== NOP56 (Nucleolar protein 56) in Arabidopsis thaliana [Q9SGT7] ==

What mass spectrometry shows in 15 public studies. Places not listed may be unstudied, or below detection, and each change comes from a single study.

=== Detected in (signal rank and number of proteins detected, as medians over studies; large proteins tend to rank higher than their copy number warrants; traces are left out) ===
mature pollen  rank 150 of 3700 (1 study)
seed  rank 1200 of 7800 (1 study)
leaf  rank 1000 of 2100 (3 studies, 920 to 2500)

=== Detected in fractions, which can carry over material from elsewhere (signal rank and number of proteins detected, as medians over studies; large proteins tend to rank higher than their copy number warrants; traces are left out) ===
inflorescence, nuclei-enriched extract  rank 38 of 3200 (1 study)
leaf nuclei, nuclear extract  rank 59 of 1600 (1 study)
cell suspension culture, soluble fraction  rank 600 of 6000 (1 study)
shoot, thylakoids  rank 560 of 2600 (1 study)
seed, polysomes  rank 1100 of 6400 (1 study)
seed, monosomes  rank 1300 of 6300 (1 study)

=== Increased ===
iron deficiency vs control [rosette leaves of hydroponically grown Arabidopsis thaliana Col-0 plants]: 1.9× (n=4)
simultaneous copper and iron deficiency vs control [rosette leaves of hydroponically grown Arabidopsis thaliana Col-0 plants]: 2.8× (n=4)
26 h vs 6 h after imbibition [seeds of Arabidopsis thaliana Col-0]: 5.1× (n=3)
imbibed (48 h) vs after-ripened seeds, monosomal fraction [seeds of Arabidopsis thaliana accession Col-0]: 3.6× (n=3)
imbibed (48 h) vs freshly harvested seeds, polysomal fraction [seeds of Arabidopsis thaliana accession Col-0]: 6.8× (n=3)
imbibed (48 h) vs after-ripened seeds, monosomal fraction [seeds of Arabidopsis thaliana accession Cvi-0]: 2× (n=3)
proUBQ10::sfGFP-MfnG (OMY-producing) vs wild type [shoots of 14-day-old Arabidopsis thaliana seedlings grown on MS Gelzan plates]: 1.7× (n=3)

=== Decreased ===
72 h vs 48 h after imbibition [seeds of Arabidopsis thaliana Col-0]: 3.7× (n=3)
Cvi-0 vs Col-0, imbibed seeds, monosomal fraction [seeds of Arabidopsis thaliana accession Cvi-0 vs seeds of Arabidopsis thaliana accession Col-0]: 2.6× (n=3)
Cvi-0 vs Col-0, imbibed seeds, polysomal fraction [seeds of Arabidopsis thaliana accession Cvi-0 vs seeds of Arabidopsis thaliana accession Col-0]: 2.7× (n=3)

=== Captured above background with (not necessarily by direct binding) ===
YFP-RH3 pull-down vs untransformed control, Pst DC3000 (HopZ1a) inoculated [anti-GFP pull-downs from leaves of adult Arabidopsis thaliana plants inoculated with Pseudomonas syringae pv. tomato DC3000 (HopZ1a)]: quantified only in RH3 HopZ1a (n=3)
FUL-GFP pull-down vs control anti-GFP IP without FUL-GFP [anti-GFP immunoprecipitates from nuclei of stage 12-16 pistils of Arabidopsis thaliana]: quantified only in Pistil FUL-GFP IP (n=3)